Plasmodium falciparum T-complex protein 1 subunit alpha (PF3D7_1132200) [Q8II43]

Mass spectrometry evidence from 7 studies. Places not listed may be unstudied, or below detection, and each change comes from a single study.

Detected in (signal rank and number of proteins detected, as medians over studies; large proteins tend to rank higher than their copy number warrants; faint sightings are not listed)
- stage V gametocytes; #98 of 2300 (1 study)
- asexual blood stage (Plasmodium falciparum with Homo sapiens); #170 of 5900 (1 study)
- cultured cells; #210 of 3500 (3 studies, 190 to 410)
- cultured cells (Plasmodium falciparum with Homo sapiens); #490 of 2500 (1 study)
- gametocytes; #710 of 4300 (1 study)

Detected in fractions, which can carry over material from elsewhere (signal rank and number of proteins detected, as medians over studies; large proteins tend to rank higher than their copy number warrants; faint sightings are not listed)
- gametocytes, 45-60% sucrose fraction; #200 of 1700 (1 study)
- gametocytes, 25-35% sucrose fraction; #230 of 1600 (1 study)
- gametocytes, 35-45% sucrose fraction; #380 of 1700 (1 study)